# Superoxide dismutase [Cu-Zn] (SOD1), Macaca mulatta

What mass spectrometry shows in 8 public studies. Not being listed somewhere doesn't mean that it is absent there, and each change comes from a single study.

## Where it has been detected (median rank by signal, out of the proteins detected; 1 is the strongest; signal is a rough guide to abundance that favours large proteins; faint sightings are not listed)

- liver — no. 16 of 4900 (1 study)
- pituitary gland — no. 38 of 7200 (1 study)
- adrenal gland — no. 46 of 7100 (1 study)
- kidney — no. 46 of 5900 (1 study)
- hypothalamus — no. 51 of 6100 (1 study)
- hippocampus — no. 58 of 5800 (1 study)
- superior temporal gyrus — no. 62 of 6000 (1 study)
- duodenum — no. 62 of 5900 (1 study)
- ovary — no. 56 of 4400 (1 study)
- uterus — no. 60 of 4800 (1 study)
- supramarginal gyrus — no. 69 of 6200 (1 study)
- spleen — no. 75 of 6400 (1 study)
- fallopian tube — no. 78 of 6400 (1 study)
- thyroid gland — no. 76 of 5000 (1 study)
- carotid artery — no. 75 of 4500 (1 study)
- frontal pole — no. 90 of 6000 (1 study)
- lung — no. 98 of 6200 (1 study)
- stomach — no. 120 of 6600 (1 study)
- thymus — no. 130 of 6800 (1 study)
- aortic arch — no. 110 of 4800 (1 study)
- skin of back — no. 120 of 5300 (1 study)
- ileocecum — no. 120 of 5300 (1 study)
- femoral artery — no. 100 of 3500 (1 study)
- cerebrospinal fluid — no. 52 of 750 (1 study)
- cecum — no. 160 of 6500 (1 study)
- femoral vein — no. 120 of 3300 (1 study)
- heart — no. 120 of 3300 (1 study)
- facial skin — no. 130 of 3400 (1 study)
- pancreas — no. 200 of 5300 (1 study)
- seminal plasma — no. 120 of 1600 (1 study)
- skeletal muscle — no. 170 of 2000 (1 study)
- aqueous humor — no. 72 of 170 (1 study)
- dorsolateral prefrontal cortex — no. 440 of 1100 (1 study)
- primary visual cortex — no. 480 of 1200 (1 study)
- entorhinal cortex — no. 560 of 1300 (1 study)

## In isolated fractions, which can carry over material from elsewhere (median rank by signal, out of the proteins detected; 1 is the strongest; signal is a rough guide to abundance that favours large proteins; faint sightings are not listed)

- prefrontal cortex, heat-stable fraction — no. 14 of 1200 (1 study)
- lens nucleus, water-soluble fraction — no. 46 of 180 (1 study)
- amniotic fluid, depleted of abundant proteins — no. 160 of 1300 (1 study)

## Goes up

- gestation day 110 vs day 85 [albumin-depleted amniotic fluid from pregnant rhesus macaques]: 1.7-fold (n=7)
- gestation day 135 vs day 85 [albumin-depleted amniotic fluid from pregnant rhesus macaques]: 2.6-fold (n=7)
- gestation day 135 vs day 110 [albumin-depleted amniotic fluid from pregnant rhesus macaques]: 1.5-fold (n=7)

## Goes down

- rejection ongoing vs surviving non-rejected graft [aqueous humor of rhesus macaques with porcine corneal xenografts]: 5-fold (n=5)
- water-insoluble vs water-soluble fraction, young [lens nucleus of female rhesus macaques]: 3.5-fold (n=4)
- water-insoluble vs water-soluble fraction, old [lens nucleus of female rhesus macaques]: 2.6-fold (n=4)